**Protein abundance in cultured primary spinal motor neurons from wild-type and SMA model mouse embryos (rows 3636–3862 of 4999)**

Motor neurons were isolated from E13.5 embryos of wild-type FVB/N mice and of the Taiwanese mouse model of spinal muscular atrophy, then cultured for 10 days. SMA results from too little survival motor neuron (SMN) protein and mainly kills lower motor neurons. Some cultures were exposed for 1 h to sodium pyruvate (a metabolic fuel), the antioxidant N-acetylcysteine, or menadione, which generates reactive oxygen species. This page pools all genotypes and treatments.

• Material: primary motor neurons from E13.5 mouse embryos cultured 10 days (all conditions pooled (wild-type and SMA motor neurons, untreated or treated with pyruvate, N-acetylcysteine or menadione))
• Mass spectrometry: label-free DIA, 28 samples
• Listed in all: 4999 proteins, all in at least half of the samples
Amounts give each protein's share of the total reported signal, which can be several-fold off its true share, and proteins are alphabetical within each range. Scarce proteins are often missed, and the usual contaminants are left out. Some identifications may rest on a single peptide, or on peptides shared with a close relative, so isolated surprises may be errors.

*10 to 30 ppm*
Abhd11 (sn-1-specific diacylglycerol lipase ABHD11); Abhd17b (Alpha/beta hydrolase domain-containing protein 17B); Ablim3 (Actin-binding LIM protein 3); Acbd5 (Acyl-CoA-binding domain-containing protein 5); Acot11 (Acyl-coenzyme A thioesterase 11); Acox3 (Peroxisomal acyl-coenzyme A oxidase 3); Acsf3 (Malonate--CoA ligase ACSF3, mitochondrial); Acss1 (Acetyl-coenzyme A synthetase 2-like, mitochondrial); Adam10 (Disintegrin and metalloproteinase domain-containing protein 10); Adck1 (AarF domain-containing protein kinase 1); Afap1l2 (Actin filament-associated protein 1-like 2); Ak4 (Adenylate kinase 4, mitochondrial); Alg5 (Dolichyl-phosphate beta-glucosyltransferase); Als2 (Alsin); Amer2 (APC membrane recruitment protein 2); Anapc1 (Anaphase-promoting complex subunit 1); Anapc2 (Anaphase-promoting complex subunit 2); Ankrd17 (Ankyrin repeat domain-containing protein 17); Ankrd46 (Ankyrin repeat domain-containing protein 46); Anks1b (Ankyrin repeat and sterile alpha motif domain-containing protein 1B).
Apbb1 (Amyloid beta precursor protein binding family B member 1); Arhgap26 (Rho GTPase-activating protein 26); Armcx2 (Armadillo repeat-containing X-linked protein 2); Atp2c1 (Calcium-transporting ATPase type 2C member 1); Atp5mc2/Atp5mc3/Atp5mc1 (ATP synthase F(0) complex subunit C2, mitochondrial); Atp8a2 (Phospholipid-transporting ATPase IB); B3gat3 (Galactosylgalactosylxylosylprotein 3-beta-glucuronosyltransferase 3); B4galnt1 (Beta-1,4 N-acetylgalactosaminyltransferase 1); Bod1 (Biorientation of chromosomes in cell division protein 1); Borcs7 (BLOC-1-related complex subunit 7); Brd3 (Bromodomain-containing protein 3); Bud31 (Protein BUD31 homolog); C2cd5 (C2 domain-containing protein 5); Ca5b (Carbonic anhydrase 5B, mitochondrial); Cab39l (Calcium-binding protein 39-like); Capg (Macrophage-capping protein); Cav2 (Caveolin-2); Ccdc50 (Coiled-coil domain-containing protein 50); Ccdc93 (Coiled-coil domain-containing protein 93); Cdh11 (Cadherin-11).
Cdk17 (Cyclin-dependent kinase 17); Cherp (Calcium homeostasis endoplasmic reticulum protein); Chn1 (N-chimaerin); Ciao2b (Cytosolic iron-sulfur assembly component 2B); Clcn4 (H(+)/Cl(-) exchange transporter 4); Clcn7 (H(+)/Cl(-) exchange transporter 7); Cldnd1 (Claudin domain-containing protein 1); Cnot2 (CCR4-NOT transcription complex subunit 2); Cog1 (Conserved oligomeric Golgi complex subunit 1); Cog4 (Conserved oligomeric Golgi complex subunit 4); Cog8 (Conserved oligomeric Golgi complex subunit 8); Colgalt1 (Procollagen galactosyltransferase 1); Commd8 (COMM domain-containing protein 8); Comtd1 (Catechol O-methyltransferase domain-containing protein 1); Coq7 (NADPH-dependent 3-demethoxyubiquinone 3-hydroxylase, mitochondrial); Cpne8 (Copine-8); Cpt1a (Carnitine O-palmitoyltransferase 1, liver isoform); Ctnnbl1 (Beta-catenin-like protein 1); Cux1 (Homeobox protein cut-like 1); Cwc15 (Spliceosome-associated protein CWC15 homolog).
Cyfip1 (Cytoplasmic FMR1-interacting protein 1); Dhfr (Dihydrofolate reductase); Dhx57 (Putative ATP-dependent RNA helicase DHX57); Dnajc2 (DnaJ homolog subfamily C member 2); Dock3 (Dedicator of cytokinesis protein 3); Dpy19l3 (Protein C-mannosyl-transferase DPY19L3); Dst (Dystonin); Efnb1 (Ephrin-B1); Eif4e2 (Eukaryotic translation initiation factor 4E type 2); Eps8 (Epidermal growth factor receptor kinase substrate 8); Ercc1 (DNA excision repair protein ERCC-1); Exosc5 (Exosome complex component RRP46); Fah (Fumarylacetoacetase); Fam117b (Protein FAM117B); Fam91a1 (Protein FAM91A1); Fbxo22 (F-box only protein 22); Fbxw11 (F-box/WD repeat-containing protein 11); Fn1 (Fibronectin); Fndc3a (Fibronectin type-III domain-containing protein 3A); Frmd4a (FERM domain-containing protein 4A).
Fto (Alpha-ketoglutarate-dependent dioxygenase FTO); Fxyd7 (FXYD domain-containing ion transport regulator 7); Galnt1 (Polypeptide N-acetylgalactosaminyltransferase 1); Galnt16 (Polypeptide N-acetylgalactosaminyltransferase 16); Galnt17 (Polypeptide N-acetylgalactosaminyltransferase 17); Gca (Grancalcin); Gipc1 (PDZ domain-containing protein GIPC1); Gla (Alpha-galactosidase A); Gldc (Glycine dehydrogenase (decarboxylating), mitochondrial); Gmppa (Mannose-1-phosphate guanylyltransferase regulatory subunit alpha); Gne (Bifunctional UDP-N-acetylglucosamine 2-epimerase/N-acetylmannosamine kinase); Gpcpd1 (Glycerophosphocholine phosphodiesterase GPCPD1); Gpx7 (Glutathione peroxidase 7); Gpx8 (Probable glutathione peroxidase 8); Gtf3c4 (General transcription factor 3C polypeptide 4); Hectd1 (E3 ubiquitin-protein ligase HECTD1); Hectd3 (E3 ubiquitin-protein ligase HECTD3); Hepacam (Hepatic and glial cell adhesion molecule); Hint3 (Adenosine 5'-monophosphoramidase HINT3); Hopx (Homeodomain-only protein).
Hoxb9 (Homeobox protein Hox-B9); Htatsf1 (17S U2 SnRNP complex component HTATSF1); Igf2bp1 (Insulin-like growth factor 2 mRNA-binding protein 1); Igfbp2 (Insulin-like growth factor-binding protein 2); Impdh1 (Inosine-5'-monophosphate dehydrogenase 1); Iqsec3 (IQ motif and SEC7 domain-containing protein 3); Isyna1 (Inositol-3-phosphate synthase 1); Katnal1 (Katanin p60 ATPase-containing subunit A-like 1); Katnb1 (Katanin p80 WD40 repeat-containing subunit B1); Kcnab2 (Voltage-gated potassium channel subunit beta-2); L2hgdh (L-2-hydroxyglutarate dehydrogenase, mitochondrial); Lars2 (Probable leucine--tRNA ligase, mitochondrial); Letmd1 (LETM1 domain-containing protein 1); Macrod2 (ADP-ribose glycohydrolase MACROD2); Magi2 (Membrane-associated guanylate kinase, WW and PDZ domain-containing protein 2); Man1a2 (Mannosyl-oligosaccharide 1,2-alpha-mannosidase IB); Mb21d2 (Nucleotidyltransferase MB21D2); Mcat (Malonyl-CoA-acyl carrier protein transacylase, mitochondrial); Mcfd2 (Multiple coagulation factor deficiency protein 2 homolog); Mcm5 (DNA replication licensing factor MCM5).
Mettl26 (Methyltransferase-like 26); Micos10 (MICOS complex subunit Mic10); Micu3 (Calcium uptake protein 3, mitochondrial); Mid1ip1 (Mid1-interacting protein 1); Mlst8 (Target of rapamycin complex subunit LST8); Mpp3 (MAGUK p55 subfamily member 3); Mpped2 (Metallophosphoesterase MPPED2); Mrpl32 (Large ribosomal subunit protein bL32m); Mrpl4 (Large ribosomal subunit protein uL4m); Mrpl48 (Large ribosomal subunit protein mL48); Mrps35 (Small ribosomal subunit protein mS35); Mrto4 (mRNA turnover protein 4 homolog); Msto1 (Protein misato homolog 1); Mtss2 (Protein MTSS 2); Mycbp2 (E3 ubiquitin-protein ligase MYCBP2); Myo1c (Unconventional myosin-Ic); Ncan (Neurocan core protein); Ndc1 (Nucleoporin NDC1); Nemf (Ribosome quality control complex subunit NEMF); Nos1 (Nitric oxide synthase 1).
Nt5c3a (Cytosolic 5'-nucleotidase 3A); Nudt4 (Diphosphoinositol polyphosphate phosphohydrolase 2); Nufip2 (FMR1-interacting protein NUFIP2); Nup160 (Nuclear pore complex protein Nup160); Nup210 (Nuclear pore membrane glycoprotein 210); Nup43 (Nucleoporin Nup43); Nwd2 (NACHT and WD repeat domain-containing protein 2); Olfm2 (Noelin-2); Os9 (Protein OS-9); Parl (Presenilin-associated rhomboid-like protein, mitochondrial); Pdcd4 (Programmed cell death protein 4); Pde10a (cAMP and cAMP-inhibited cGMP 3',5'-cyclic phosphodiesterase 10A); Pde4d (3',5'-cyclic-AMP phosphodiesterase 4D); Pdia5 (Protein disulfide-isomerase A5); Pdk1 ([Pyruvate dehydrogenase (acetyl-transferring)] kinase isozyme 1, mitochondrial); Pdp1 ([Pyruvate dehydrogenase [acetyl-transferring]]-phosphatase 1, mitochondrial); Phactr1 (Phosphatase and actin regulator 1); Pid1 (PTB-containing, cubilin and LRP1-interacting protein); Pik3r4 (Phosphoinositide 3-kinase regulatory subunit 4); Pkn1 (Serine/threonine-protein kinase N1).
Plcl2 (Inactive phospholipase C-like protein 2); Pltp (Phospholipid transfer protein); Pnkd (Probable thioesterase PNKD); Pnn (Pinin); Poglut1 (Protein O-glucosyltransferase 1); Ppil4 (Peptidyl-prolyl cis-trans isomerase-like 4); Ppp1r8 (Nuclear inhibitor of protein phosphatase 1); Ppp4r3a (Serine/threonine-protein phosphatase 4 regulatory subunit 3A); Prrt2 (Proline-rich transmembrane protein 2); Ptpn5 (Tyrosine-protein phosphatase non-receptor type 5); Q6PIU9 (Uncharacterized protein FLJ45252 homolog); Rab3gap1 (Rab3 GTPase-activating protein catalytic subunit); Rbbp5 (Retinoblastoma-binding protein 5); Rbfox3 (RNA binding protein fox-1 homolog 3); Rela (Transcription factor p65); Reps1 (RalBP1-associated Eps domain-containing protein 1); Retreg2 (Reticulophagy regulator 2); Rnf2 (E3 ubiquitin-protein ligase RING2); Rp2 (Protein XRP2); Rpa2 (Replication protein A 32 kDa subunit).
Sbf2 (Myotubularin-related protein 13); Sdr39u1 (Epimerase family protein SDR39U1); Seh1l (Nucleoporin SEH1); Sez6l (Seizure 6-like protein); Sf3b4 (Splicing factor 3B subunit 4); Sidt2 (SID1 transmembrane family member 2); Slc38a1 (Sodium-coupled neutral amino acid symporter 1); Slc44a1 (Choline transporter-like protein 1); Smap (Small acidic protein); Smchd1 (Structural maintenance of chromosomes flexible hinge domain-containing protein 1); Smndc1 (Survival of motor neuron-related-splicing factor 30); Smyd5 (Protein-lysine N-trimethyltransferase SMYD5); Sox2/Sox1/Sox3/… (Transcription factor SOX-2); Spast (Spastin); Spats2 (Spermatogenesis-associated serine-rich protein 2); Specc1l (Cytospin-A); Sphk2 (Sphingosine kinase 2); Sqle (Squalene monooxygenase); Srrm1 (Serine/arginine repetitive matrix protein 1); Ssh2 (Protein phosphatase Slingshot homolog 2).
Stx2 (Syntaxin-2); Tacc1 (Transforming acidic coiled-coil-containing protein 1); Tatdn1 (Deoxyribonuclease TATDN1); Tcf25 (Ribosome quality control complex subunit TCF25); Tenm3 (Teneurin-3); Thnsl1 (Threonine synthase-like 1); Thoc3 (THO complex subunit 3); Thumpd3 (tRNA (guanine(6)-N(2))-methyltransferase THUMP3); Tmed3 (Transmembrane emp24 domain-containing protein 3); Tmtc3 (Protein O-mannosyl-transferase TMTC3); Tom1l1 (TOM1-like protein 1); Traf3 (TNF receptor-associated factor 3); Trappc10 (Trafficking protein particle complex subunit 10); Ttc39c (Tetratricopeptide repeat protein 39C); Ube2g1 (Ubiquitin-conjugating enzyme E2 G1); Ublcp1 (Ubiquitin-like domain-containing CTD phosphatase 1); Ufsp2 (Ufm1-specific protease 2); Uqcc2 (Ubiquinol-cytochrome c reductase complex assembly factor 2); Usp19 (Ubiquitin carboxyl-terminal hydrolase 19); Vamp7 (Vesicle-associated membrane protein 7).
Vps33b (Vacuolar protein sorting-associated protein 33B); Wars2 (Tryptophan--tRNA ligase, mitochondrial); Wasf3 (Actin-binding protein WASF3); Washc4 (WASH complex subunit 4); Washc5 (WASH complex subunit 5); Wdr11 (WD repeat-containing protein 11); Yipf5 (Protein YIPF5).